MTSS1 (Protein MTSS 1), Homo sapiens [O43312]

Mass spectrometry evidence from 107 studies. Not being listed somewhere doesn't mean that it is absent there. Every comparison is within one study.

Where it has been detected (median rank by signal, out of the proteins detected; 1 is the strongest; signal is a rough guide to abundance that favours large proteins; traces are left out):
• KG-1 cells; rank 280 of 6000 (1 study)
• HEL92.1.7 cells; rank 650 of 5800 (1 study)
• THP-1 macrophages (Homo sapiens with Vaccinia virus); rank 790 of 7200 (1 study)
• HEL cells; rank 930 of 5500 (1 study)
• platelets; rank 790 of 3500 (5 studies, 390 to 2300)
• SET-2 cells; rank 1100 of 5900 (1 study)
• KG-1a cells; rank 1100 of 6000 (1 study)
• TT cells; rank 1400 of 8100 (1 study)
• Purkinje cells; rank 950 of 3400 (1 study)
• intermediate monocytes; rank 1200 of 4100 (1 study)
• iPSC-derived macrophages; rank 1800 of 9100 (1 study)
• THP-1 macrophages; rank 1400 of 4800 (8 studies, middle half 900 to 2200)
• blood platelets; rank 1000 of 2600 (4 studies, 530 to 1100)
• pleura; rank 1500 of 5500 (1 study)
• MEG-01 cells; rank 2000 of 7300 (2 studies, 1800 to 2100)
• MOLM-13 cells; rank 1500 of 3800 (1 study)
• monocyte-derived mature dendritic cells; rank 1500 of 3900 (1 study)
• mature monocyte-derived dendritic cells; rank 1600 of 3800 (1 study)
• UT-7 cells; rank 2000 of 5900 (1 study)
• peripheral blood mononuclear cells; rank 2100 of 6100 (4 studies, 1600 to 4000)
• mature monocyte-derived dendritic cells (Homo sapiens with human herpesvirus 1); rank 1700 of 3800 (1 study)
• monocyte-derived mature dendritic cells (Homo sapiens with Human alphaherpesvirus 1); rank 1800 of 3900 (1 study)
• liver spheroids; rank 2400 of 5900 (1 study)
• monocyte-derived mature dendritic cells (Homo sapiens with Human alphaherpesvirus 2); rank 2000 of 3900 (1 study)
• mature monocyte-derived dendritic cells (Homo sapiens with human herpesvirus 2); rank 2000 of 3800 (1 study)
• monocyte-derived macrophages; rank 2700 of 6300 (2 studies, 1600 to 3900)
• THP-1 cells (Homo sapiens with Mycobacterium marinum); rank 1900 of 3100 (1 study)
• monocytes; rank 1900 of 3000 (1 study)
• Kasumi-1 cells; rank 2600 of 5000 (2 studies)
• kidney tubules; rank 2600 of 5000 (1 study)
• thoracic aorta; rank 3100 of 6800 (1 study)
• tonsil; rank 2700 of 5000 (1 study)
• cerebellum; rank 2200 of 3300 (1 study)
• GSC456 glioblastoma stem cells; rank 3300 of 7000 (1 study)
• endothelial colony forming cells; rank 3600 of 8300 (1 study)
• hematopoietic stem cells; rank 2300 of 3500 (1 study)
• spleen; rank 2300 of 3200 (1 study)
• ME-1 cells; rank 3000 of 5800 (1 study)
• chronic lymphocytic leukemia cells; rank 2600 of 4000 (2 studies, 2200 to 2900)
• medulloblastoma tumor; rank 3700 of 8300 (1 study)
• OKF6/TERT1 cells; rank 2600 of 4100 (1 study)
• liver; rank 3300 of 6000 (6 studies, 2400 to 4600)
• metastatic pancreatic ductal adenocarcinoma tumor; rank 3700 of 7000 (1 study)
• renal proximal tubular epithelial cells (Homo sapiens with BK polyomavirus); rank 3800 of 7500 (1 study)
• cardiac endothelial cells; rank 4100 of 8400 (1 study)
• renal proximal tubular epithelial cells; rank 3900 of 7500 (1 study)
• kidney tubulointerstitium; rank 3800 of 6800 (1 study)
• NCI-H929 cells; rank 4200 of 8500 (1 study)
• hepatocytes; rank 3200 of 4800 (2 studies, 3100 to 3300)
• skin organoid epidermis; rank 3900 of 7100 (1 study)
• medulloblastoma; rank 4100 of 7700 (2 studies, 3600 to 4600)
• lung endothelial cells; rank 4400 of 8500 (1 study)
• kidney endothelial cells; rank 4400 of 8500 (1 study)
• dermal microvascular endothelial cells; rank 3900 of 6500 (1 study)
• bronchial epithelial cells; rank 3600 of 5500 (1 study)
• urothelial cells (Homo sapiens with BK polyomavirus); rank 4300 of 7500 (1 study)
• HUVEC; rank 4500 of 8500 (1 study)
• blood outgrowth endothelial cells; rank 4500 of 8300 (1 study)
• bronchial epithelial cells (Homo sapiens with Severe acute respiratory syndrome coronavirus 2); rank 3700 of 5400 (1 study)
• urothelial cells; rank 4400 of 7500 (1 study)
• OCI-AML5 cells; rank 3900 of 5900 (1 study)
• brain endothelial cells; rank 4700 of 8500 (1 study)
• white matter; rank 4300 of 6900 (1 study)
• SUM159PT cells; rank 4400 of 7200 (1 study)
• liver endothelial cells; rank 4900 of 8400 (1 study)
• head and neck squamous cell carcinoma tumor; rank 5100 of 9200 (1 study)
• retinal pigment epithelium; rank 4500 of 7100 (1 study)
• synovial membrane; rank 4400 of 7000 (1 study)
• TEX cells; rank 4500 of 6800 (1 study)
• iPSC-derived retinal pigment epithelium; rank 4900 of 7600 (1 study)
• MEL202 R625G-DEG cells; rank 5100 of 7900 (1 study)
• aortic endothelial cells; rank 5400 of 8600 (1 study)
• COR-L24 cells; rank 5500 of 8500 (1 study)
• HFFF-TERT fibroblasts (Homo sapiens with Human betaherpesvirus 5); rank 5300 of 7800 (1 study)
• lung; rank 6000 of 9800 (2 studies, 5700 to 6200)
• iPSC-derived dopaminergic neurons; rank 5700 of 8800 (1 study)
• mobilized peripheral blood CD34+ cells; rank 5700 of 8300 (1 study)
• D283 Med cells; rank 6500 of 9600 (1 study)

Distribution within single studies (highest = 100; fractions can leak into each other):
• pleura cancer cell lines 100, thyroid cancer cells 83, liver cancer cell lines 26, upper aerodigestive tract cancer cell lines 19, down to urinary tract cancer cells 10
• MCF7 cells 100, HCC1187 cells 79, HCC1954 cells 54, BT-549 cells 52, down to HCC1569 cells 40
• HCC1419 cells 100, MCF7 cells 55, HCC38 cells 44, HCC1143 cells 43, down to MDA-MB-157 cells 21
• HCC2157 cells 100, HCC1599 cells 25, MDA-MB-453 cells 18, MDA-MB-468 cells 17, down to SUM185PE cells 14
• Kupffer cells 100, hepatocytes 22, liver sinusoidal endothelial cells 1
• KG-1 cells 100, HEL92.1.7 cells 47, SET-2 cells 26, KG-1a cells 24, down to OCI-AML3 cells 1
• A375 cells 100, G-361 cells 86, SH-4 cells 31, SK-MEL-3 cells 29, down to RPMI-7951 cells 26
• TT cells 100, COR-L24 cells 9
• MOLM-16 cells 100, K562 cells 6, NOMO-1 cells 4

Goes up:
• 6 Gy irradiation (48 h) vs untreated, in PBRM1 knockout cells [human 1BR3-hTERT immortalized fibroblasts]: 3.1-fold (n=2)
• cortical organoids (IDMA medium) vs undifferentiated iPSCs [10-week cortical organoids differentiated from human induced pluripotent stem cells vs human induced pluripotent stem cells (UCLiOO017-A-1 line)]: quantified only in IDMA organoid (n=3)
• YRDC knockdown vs control knockdown, both in high threonine medium [human GSC456 glioblastoma stem cells]: 1.3-fold (n=4)
• differentiation day 1 (24 h) vs proliferating myoblasts (day -1) [immortalized human KM155C25 skeletal muscle satellite cells]: 1.9-fold (n=3)
• differentiation day 2 (48 h) vs proliferating myoblasts (day -1) [immortalized human KM155C25 skeletal muscle satellite cells]: 2-fold (n=3)
• differentiation day 3 (72 h) vs proliferating myoblasts (day -1) [immortalized human KM155C25 skeletal muscle satellite cells]: 2-fold (n=3)
• differentiation day 4 (96 h) vs proliferating myoblasts (day -1) [immortalized human KM155C25 skeletal muscle satellite cells]: 1.8-fold (n=3)
• YKL-06-102 (24 h) vs DMSO [human MM.1S multiple myeloma cells]: 3-fold (n=2)
• EZH2 inhibitor vs DMSO [human OCI-Ly18 diffuse large B cell lymphoma cells]: 1.6-fold (n=4)
• DOT1L inhibitor plus EZH2 inhibitor vs DMSO [human OCI-Ly18 diffuse large B cell lymphoma cells]: 3.1-fold (n=4)
• DOT1L inhibitor plus EZH2 inhibitor vs DMSO [human OCI-Ly8 diffuse large B cell lymphoma cells]: 3.4-fold (n=4)
• day 3 vs day 0 of neuronal induction, 2D culture [human ReNcell neural stem cells differentiated into neurons]: 1.4-fold (n=2)
• day 8 vs day 0 of neuronal induction, 2D culture [human ReNcell neural stem cells differentiated into neurons]: 1.5-fold (n=2)
• day 18 vs day 0 of neuronal induction, 2D culture [human ReNcell neural stem cells differentiated into neurons]: 1.6-fold (n=2)
• day 3 vs day 0 of neuronal induction, 3D culture [human ReNcell neural stem cells differentiated into neurons]: 1.7-fold (n=2)
• 10 µM TBBPS vs DMSO (8 days) [in vitro differentiated human SGBS adipocytes]: 1.9-fold (n=4)
• 10 µM TCBPA vs DMSO (8 days) [in vitro differentiated human SGBS adipocytes]: 2-fold (n=4)
• 4 days vs 0 min of differentiation [human pluripotent stem cells differentiating into cerebral organoids]: 2.4-fold (n=4)
• 8 days vs 0 min of differentiation [human pluripotent stem cells differentiating into cerebral organoids]: 2.3-fold (n=4)
• DOT1L inhibitor plus EZH2 inhibitor vs DMSO [human SU-DHL-6 diffuse large B cell lymphoma cells]: quantified only in Combination (n=4)
• PMA-differentiated M0 macrophages vs undifferentiated THP-1 monocytes [PMA-differentiated human THP-1 macrophages vs human THP-1 cells]: quantified only in M0 (n=3)

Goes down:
• EBV infection (4 days) vs uninfected [primary B cells isolated from human peripheral blood and cultured]: 2.3-fold (n=3)
• EBV infection (7 days) vs uninfected [primary B cells isolated from human peripheral blood and cultured]: 3.2-fold (n=3)
• EBV infection (14 days) vs uninfected [primary B cells isolated from human peripheral blood and cultured]: 4.4-fold (n=3)
• EBV infection (28 days) vs uninfected [primary B cells isolated from human peripheral blood and cultured]: 12-fold (n=3)
• orthochromatic stage vs polychromatophilic stage [FACS-sorted erythroid cells from in vitro differentiation of human CD34+ hematopoietic stem and progenitor cells]: 2.1-fold (n=4)
• HSV-1 (MOI 1, 5 days) vs mock infection [human iPSC-derived (KOLF2.1J) neurons differentiated for 21 days]: quantified only in mock 5 d (n=3)
• lymphocyte-rich hepatocellular carcinoma vs adjacent normal tissue [formalin-fixed paraffin-embedded liver tissue from patients with hepatocellular carcinoma]: 1.7-fold (n=13)
• doxycycline-induced expanded PABPN1 (Ala16) vs vehicle [cytosolic fraction of human MB135 myoblasts with inducible PABPN1 Ala16]: 2.2-fold (n=3)
• IFN-γ (48 h) vs no IFN-γ, both with negative control siRNA [human NCI-H1944 lung adenocarcinoma cells]: 1.4-fold (n=3)
• IFN-γ (48 h) vs no IFN-γ, both with PTP4A1 siRNA [human NCI-H1944 lung adenocarcinoma cells]: 1.4-fold (n=3)
• KANSL2 overexpression vs empty-vector control [human NCI-H929 multiple myeloma cells]: 1.3-fold (n=4)
• doxycycline-induced CDS2 knockout vs DMSO vehicle [human OMM2.5 uveal melanoma cells expressing Cas9 with a doxycycline-inducible CDS2 sgRNA]: 1.5-fold (n=3)
• 12 h after enzymatic dissociation vs undissociated monolayer [human induced pluripotent stem cell-derived retinal pigment epithelium monolayers]: 1.4-fold (n=3)
• 48 h after enzymatic dissociation vs undissociated monolayer [human induced pluripotent stem cell-derived retinal pigment epithelium monolayers]: 1.9-fold (n=3)
• 100 mM ethanol for 48 h vs untreated [human VL-17A cells (HepG2 derivative overexpressing alcohol dehydrogenase and CYP2E1)]: 2.2-fold (n=5)

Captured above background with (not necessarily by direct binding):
• TCL1A antibody pull-down vs IgG isotype control [immunoprecipitates from human chronic lymphocytic leukemia cells vs immunoprecipitates from human B-cell lysates]: quantified only in CLL TCL1A IP (n=3)

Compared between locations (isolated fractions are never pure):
• nucleus vs cytosol, resting cells [Homo sapiens CD4+ T cells]: 2-fold lower (n=3)
• membrane/organelle fraction vs cytosol, resting cells [Homo sapiens CD4+ T cells]: 1.7-fold lower (n=3)

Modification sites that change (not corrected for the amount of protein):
• K92 GlyGly(K) remnant of ubiquitin and ISG15 conjugation (O43312): ISG15 knockdown vs control [lipid droplets isolated from oleic acid-treated, Mycobacterium tuberculosis-infected human THP-1 macrophages]: quantified only in Control (n=3)
• S272 phosphorylation (O43312): CRP-XL (10 µg/ml, 5 min) vs resting [washed blood platelets from healthy adult volunteers]: 1.8-fold higher (n=5)
• S272 phosphorylation (O43312): lipid-tethered Siglec-9 glycopolypeptide vs vehicle, both with LPS for 5 min [CMAS knockout THP-1 macrophages stimulated with LPS]: 1.4-fold lower (n=3)
• S315 phosphorylation (O43312): CRP-XL (10 µg/ml, 5 min) vs resting [washed blood platelets from healthy adult volunteers]: 4.9-fold higher (n=5)
• S316 phosphorylation (O43312): 10% serum (10 min) vs untreated [human HepG2 cells]: 2.7-fold higher (n=4)
• S647 phosphorylation (O43312): 10% serum (10 min) vs untreated [human cardiac myocytes (HCM) in culture]: 2.3-fold higher (n=4)
• T620 phosphorylation (O43312): lipid-tethered Siglec-9 glycopolypeptide vs vehicle, both with LPS for 5 min [CMAS knockout THP-1 macrophages stimulated with LPS]: 2.6-fold higher (n=3)